**PA3888 Probable permease of ABC transporter in Pseudomonas aeruginosa [Q9HXC5]**

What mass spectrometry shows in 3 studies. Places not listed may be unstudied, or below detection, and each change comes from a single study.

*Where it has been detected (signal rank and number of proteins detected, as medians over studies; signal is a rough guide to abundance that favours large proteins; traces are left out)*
cultured cells (Pseudomonas aeruginosa with Pseudomonas phage WCHPA-P1)	rank 2200 of 3400 (1 study)
cultured cells	rank 2400 of 3900 (1 study)

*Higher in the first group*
Pseudomonas aeruginosa clinical isolate LESB58 grown in cation-adjusted Mueller-Hinton broth; hydrogen peroxide (2 h) vs untreated 2 h control: 2.1× (n=4)
Pseudomonas aeruginosa clinical isolate LESB58 grown in cation-adjusted Mueller-Hinton broth; carbenicillin (4 h) vs untreated 4 h control: 8.8× (n=4)